Drosophila melanogaster GC1, Glutamate carrier 1, isoform A

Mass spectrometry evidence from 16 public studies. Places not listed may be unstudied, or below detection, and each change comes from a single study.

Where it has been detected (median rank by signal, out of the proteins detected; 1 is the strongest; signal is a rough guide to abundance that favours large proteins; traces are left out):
• head — #530 of 5300 (3 studies, 530 to 680)
• larva — #950 of 5100 (2 studies, 690 to 1200)
• prepupa — #1200 of 6900 (1 study)
• whole body — #1100 of 4300 (2 studies, 950 to 1200)
• midgut — #790 of 1900 (2 studies, 390 to 1200)
• embryo — #790 of 1600 (1 study)
• flight muscle — #1000 of 2200 (1 study)
• testis — #2000 of 5700 (1 study)
• S2R+ cells — #2900 of 4200 (1 study)

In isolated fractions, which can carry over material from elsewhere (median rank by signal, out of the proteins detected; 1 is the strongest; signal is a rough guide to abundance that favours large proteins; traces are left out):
• brain, mitochondria — #400 of 2000 (1 study)
• Kc167 cells, nucleus — #880 of 3600 (1 study)
• L2-4 cells, membranes — #1100 of 3900 (1 study)

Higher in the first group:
• indirect flight muscles of adult Drosophila melanogaster; salm knockdown vs wild type: 2.5x (n=2)

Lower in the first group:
• fat body of third instar Drosophila melanogaster larvae; POLγ exonuclease-deficient mtDNA mutator vs tamas wild-type control: 2x (n=4)
• midguts of w1118 Drosophila melanogaster animals; 0 h RPF vs -4 h RPF: 1.9x (n=4)

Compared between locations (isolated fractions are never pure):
• Drosophila melanogaster; jump muscle vs flight muscle: 3.1x higher (n=2)